Title: Protein content of a human clear cell renal cell carcinoma cell line treated with control siRNA [1-368 of 7366]

Cells from a human clear cell renal cell carcinoma (ccRCC) line were transfected with a non-targeting control siRNA for 72 hours. They were then lysed in urea and their proteins measured by label-free data-independent acquisition mass spectrometry. These cells serve as the control for an STBD1 knockdown experiment.

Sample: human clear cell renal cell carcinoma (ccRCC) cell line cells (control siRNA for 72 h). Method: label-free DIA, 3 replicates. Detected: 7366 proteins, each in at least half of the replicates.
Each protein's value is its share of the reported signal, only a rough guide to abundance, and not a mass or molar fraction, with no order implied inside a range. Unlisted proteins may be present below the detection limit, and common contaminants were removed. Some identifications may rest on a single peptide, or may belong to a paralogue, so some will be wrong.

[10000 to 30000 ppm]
* ACTB/ACTG1
* EEF1A2
* GAPDH
* H2AX/H2AC21
* H2BC14/H2BC13
* H3-7
* H4C1
* LDHA/LDHB
* POTEI/ACTB/ACTG1
* VIM

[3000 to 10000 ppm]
* ANXA2P2/ANXA2
* EEF2/EFTUD2
* ENO1
* HNRNPC
* HSP90AA1/HSP90AB1
* HSP90AB1
* HSPA5
* HSPA8
* HSPE1
* KRT18
* KRT8
* LGALS1
* LMNA
* MYL6B/MYL6
* NME2P1/NME1/NME2
* NPM1
* PFN1
* PKM
* PPIA
* RAN
* S100A11
* S100A6
* TPI1
* TUBA1C
* TUBA4A/TUBA1C
* TUBB/TUBB3/TUBB2A/…
* TUBB4A/TUBB/TUBB4B/…
* YWHAZ

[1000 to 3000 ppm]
* AARSD1
* ACTN4/ACTN1
* AHNAK
* ALDOA
* ANXA1
* ANXA2
* ANXA5
* ATP5F1A
* ATP5F1B
* BANF1
* CALM1/CALM2/CALM3
* CALR
* CCT8
* CFL1/CFL2
* CLIC1
* CLTC
* CTSB
* EEF1A1P5
* EEF1B2
* EEF1G
* EIF4A1/EIF4A2
* EIF4A3/EIF4A1/EIF4A2
* EIF5A
* EZR/MSN/RDX
* FKBP1A
* FLNA
* FLNB
* GSTO1
* H1-0
* H1-4/H1-2/H1-1
* H2BC11/H2BC17/H2BC20P/…
* H3C1/H3-3A/H3C15
* HMGA2
* HNRNPA1/HNRNPA1L2
* HNRNPA2B1
* HNRNPD
* HNRNPDL/HNRNPAB
* HNRNPK
* HNRNPM
* HNRNPU
* HSP90B1
* HSPA9
* HSPD1
* KRT19
* LDHB
* MDH1
* MDH2
* MIF
* MSN
* MYH9
* MYL6
* NCL
* NME1/NME2
* P4HB
* PARK7
* PCBP1
* PDIA3
* PPIB
* PRDX1
* PRDX2/PRDX1
* PRDX6
* PSAP
* PTGES3
* RAB13/RAB15/RAB8A/…
* RAB15
* RPL10A
* RPL11
* RPL12
* RPL13
* RPL13A
* RPL14
* RPL17
* RPL18
* RPL18A
* RPL19
* RPL22
* RPL23
* RPL23A
* RPL26/RPL26L1
* RPL27
* RPL27A
* RPL29
* RPL35
* RPL4
* RPL7A
* RPL8
* RPLP2
* RPS12
* RPS13
* RPS14
* RPS18
* RPS2
* RPS20
* RPS25
* RPS26
* RPS27/RPS27L
* RPS27A/UBA52
* RPS28
* RPS3
* RPS3A
* RPS8
* RPSA
* S100A10
* SFPQ/NONO
* SLC25A3
* SLC25A5/SLC25A4/SLC25A6
* SRSF2/SRSF8
* SRSF4/SRSF5/SRSF6
* STMN1/STMN2
* TAGLN2
* TGM2
* TKT
* TPM1
* TPM3/TPM2/TPM1/…
* TUBAL3/TUBA4A/TUBA1C
* VAT1
* YWHAE
* YWHAQ/YWHAB/SFN/…

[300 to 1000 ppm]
* ACTN1
* ACTR2
* AHCY
* AK2
* ANP32A
* ANP32B
* ANPEP
* ARF3/ARF1
* ARF4/ARF3/ARF1/…
* ARHGDIA
* ATIC
* ATP5F1D
* BCAP31
* BLVRB
* C1QBP
* CALU
* CANX
* CAP1
* CAP2/CAP1
* CAST
* CAV1
* CAVIN1
* CAVIN2
* CCT2
* CCT3
* CCT4
* CCT7
* CD44
* CDC37
* CDV3
* CKAP4
* CLTA
* CORO1C
* COTL1
* COX4I1
* COX5B
* CRMP1/DPYSL2
* CS
* CTSD
* CTTN
* CUTA
* DDX21
* DDX39A/DDX39B
* DDX3X/DDX5/DDX17
* DDX5/DDX17
* DPYSL2
* DYNC1H1
* EEF1D
* EIF3H
* EIF4B
* EIF6
* EML6
* ERP29
* ETHE1
* EWSR1
* FABP5
* FASN
* FAU
* FBL
* FBLL1
* FUBP1
* FUS/TAF15
* GARS1
* GDI1/GDI2
* GLO1
* GNAI2/GNAI3/GNAO1/…
* GPI
* GPRC5A
* GSTP1
* H2AC20/H2AJ
* H2AZ1/H2AZ2
* HDGF
* HINT1
* HLA-B/HLA-H/HLA-A/…
* HMGA1
* HMGB1
* HNRNPA3
* HNRNPF
* HNRNPH1/HNRNPF/HNRNPH2
* HNRNPL
* HNRNPR/SYNCRIP
* HSPA1A/HSPA1B
* HSPB1
* IGF2BP3/IGF2BP1/IGF2BP2
* ILF3
* ITGB1
* KHSRP
* KPNB1
* LAMP1
* LASP1
* LMNB1
* LRPPRC
* LRRC59
* MACROH2A1/MACROH2A2
* MAP4
* MAT2A
* MME
* MMP14
* MT-CO2
* MVP
* MYL12B/MYL12A
* MYL9
* NACA
* NAP1L1/NAP1L4
* NCEH1
* NONO
* NUDC
* NUTF2
* PA2G4
* PABPC1/PABPC3
* PCBP2
* PCBP3/PCBP1/PCBP2
* PDIA6
* PEBP1
* PFN2
* PGAM1
* PGK1/PGK2
* PGLS
* PHB1
* PHB2
* PLEC
* PLIN3
* PPP2R1A
* PRDX5
* PRKCSH
* PSMA1
* PSMA4
* PSMA7
* PTMS
* RAB11B
* RAB1A/RAB1C/RAB1B
* RAB7A
* RAC2/RAC3/RAC1
* RAC3/RAC1
* RACK1
* RANBP1
* RARS1
* RBMX/RBMXL1
* RHOC/RHOA
* RNH1
* RPL10/RPL10L
* RPL15
* RPL21
* RPL24
* RPL3
* RPL30
* RPL31
* RPL32
* RPL34
* RPL35A
* RPL36
* RPL36A/RPL36AL
* RPL38
* RPL5
* RPL6
* RPL7
* RPLP0
* RPN1
* RPS10
* RPS11
* RPS15
* RPS15A
* RPS16
* RPS17
* RPS19
* RPS21
* RPS23
* RPS4X
* RPS5
* RPS6
* RPS7
* RPS9
* SERBP1
* SET
* SFN
* SH3BGRL3
* SND1
* SQOR
* SRRT
* SRSF1
* SRSF3
* SRSF6
* SRSF7
* SSBP1
* STIP1
* SUMO1
* SUMO3/SUMO2
* TALDO1
* TBCA
* TCP1
* TMPO
* TPT1
* TUBB2A/TUBB6/TUBB2B
* TUBB4B
* TUFM
* TXN
* TXNDC17
* TXNDC5
* TXNRD1
* UAP1
* UBA1
* UBE2N
* UBE2V1/UBE2V2
* VCP
* VDAC1
* VDAC2
* XRCC5
* XRCC6
* YBX1
* YWHAB
* YWHAG
* ZYX

Glycolytic enzymes such as GAPDH, lactate dehydrogenase, pyruvate kinase, enolase and triosephosphate isomerase rank among the most abundant proteins, in line with the glycolytic metabolism typical of ccRCC. Vimentin is detected alongside the epithelial keratins 8 and 18, a mixed intermediate-filament pattern often seen in renal carcinoma cells.